Bos taurus 14-3-3 protein theta (YWHAQ)

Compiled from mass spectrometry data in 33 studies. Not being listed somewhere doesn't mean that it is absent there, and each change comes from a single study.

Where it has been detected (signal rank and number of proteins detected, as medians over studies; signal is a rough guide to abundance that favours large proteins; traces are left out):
- cumulus cells [rank 57 of 2100 (1 study)]
- submandibular gland [rank 70 of 3100 (1 study)]
- granulosa cells [rank 81 of 4100 (1 study)]
- anterior pituitary [rank 140 of 3800 (1 study)]
- soft palate epithelial cells (Bos taurus with Foot-and-mouth disease virus) [rank 120 of 2400 (1 study)]
- vitreous humor [rank 84 of 1200 (1 study)]
- endometrial epithelial cells [rank 110 of 1700 (1 study)]
- testis [rank 180 of 4400 (1 study)]
- arcuate nucleus [rank 230 of 4300 (1 study)]
- corpus luteum [rank 160 of 1700 (1 study)]
- cerebral cortex [rank 150 of 1200 (1 study)]
- blastocyst [rank 250 of 2200 (2 studies, 140 to 360)]
- rumen epithelium [rank 310 of 3000 (1 study)]
- oocytes [rank 170 of 700 (2 studies, 94 to 250)]
- milk somatic cells [rank 330 of 1500 (1 study)]
- embryo [rank 360 of 1700 (1 study)]
- peripheral blood lymphocytes [rank 420 of 1900 (1 study)]
- rumen wall [rank 240 of 560 (1 study)]
- 8-12 cell embryo [rank 400 of 1600 (1 study)]
- 4-6 cell embryo [rank 420 of 1600 (1 study)]
- kidney [rank 1000 of 5200 (1 study)]
- sperm [rank 960 of 1700 (3 studies, 620 to 1500)]
- MDBK cells [rank 1700 of 3100 (1 study)]
- MDBK cells (Bos taurus with Caprine alphaherpesvirus 1) [rank 1700 of 3100 (1 study)]
- myoblasts [rank 2300 of 4800 (1 study)]

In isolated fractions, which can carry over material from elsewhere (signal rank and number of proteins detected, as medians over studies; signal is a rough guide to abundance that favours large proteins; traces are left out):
- vitreous humor, extracellular vesicles [rank 43 of 970 (1 study)]
- ovarian medulla, decellularized extracellular matrix [rank 160 of 2200 (1 study)]
- rod outer segments, membranes [rank 280 of 2900 (1 study)]
- ovarian cortex, decellularized extracellular matrix [rank 260 of 1900 (1 study)]
- oviduct, decellularized extracellular matrix [rank 340 of 2500 (1 study)]
- lens cortex, soluble fraction [rank 190 of 710 (1 study)]
- uterine fluid, extracellular vesicles [rank 300 of 1600 (2 studies, 280 to 320)]
- endometrium, decellularized extracellular matrix [rank 430 of 1900 (1 study)]
- heart, mitochondria [rank 840 of 3500 (1 study)]

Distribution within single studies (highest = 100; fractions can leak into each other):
- ovarian medulla decellularized extracellular matrix 100, ovarian cortex decellularized extracellular matrix 58, oviduct decellularized extracellular matrix 43, endometrium decellularized extracellular matrix 23

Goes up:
- dexamethasone vs untreated [culture medium of knee articular cartilage explants from 1-2-week-old calves]: 1.8× (n=3)

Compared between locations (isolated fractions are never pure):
- outer cortex region 1 vs outer cortex region 2 [insoluble fraction of lens cortex fiber cells from bovine lenses]: 2.4× higher (n=4)
- outer cortex region 1 vs outer cortex region 2 [soluble fraction of lens cortex fiber cells from bovine lenses]: 2.5× higher (n=4)
- outer cortex region 2 vs inner cortex [soluble fraction of lens cortex fiber cells from bovine lenses]: 1.7× higher (n=4)
- ovarian cortex vs ovarian medulla [Bos taurus decellularized extracellular matrix]: 1.7× lower (n=10)